== LSM3 (LSM complex subunit LSM3) in Saccharomyces cerevisiae ==

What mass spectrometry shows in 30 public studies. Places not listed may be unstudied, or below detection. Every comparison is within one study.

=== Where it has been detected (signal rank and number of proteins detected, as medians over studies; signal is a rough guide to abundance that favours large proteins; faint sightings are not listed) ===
colonies — no. 1200 of 2500 (1 study)
cultured cells — no. 1600 of 3500 (26 studies, middle half 1300 to 2400)

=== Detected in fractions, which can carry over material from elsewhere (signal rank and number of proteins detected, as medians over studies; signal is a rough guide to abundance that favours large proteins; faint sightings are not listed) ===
cultured cells, 1,000 g pellet — no. 980 of 3900 (1 study)
cultured cells, 12,000 g pellet — no. 950 of 3600 (1 study)
cultured cells, 6,000 g pellet — no. 1100 of 4000 (1 study)
cultured cells, 3,000 g pellet — no. 1200 of 3900 (1 study)

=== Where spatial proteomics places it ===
cytosol — yeast cells

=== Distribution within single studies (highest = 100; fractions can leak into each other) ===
fractions of cultured cells: 100 kDa filter retentate 100, 50 kDa filter retentate 78, 30 kDa filter retentate 31
fractions of cultured cells: 1,000 g pellet 100, 6,000 g pellet 80, 3,000 g pellet 78, 12,000 g pellet 70, down to cytosol 26

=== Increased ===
psr1 psr2 double deletion vs wild type [Saccharomyces cerevisiae P1 strain colonies grown 4 days on GMA medium]: 1.5× (n=3)

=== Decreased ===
PAN3 deletion vs wild type [Saccharomyces cerevisiae cells]: 1.6× (n=4)

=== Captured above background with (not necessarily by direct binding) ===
HA-PUB1 WT pull-down vs background control pull-down [anti-HA pull-downs from Saccharomyces cerevisiae cell lysates]: 4.5× (n=5)
FLAG-tagged Jlp2 pull-down vs HA-tagged Jlp2 control [anti-FLAG pull-downs from Saccharomyces cerevisiae cells]: 21× (n=4)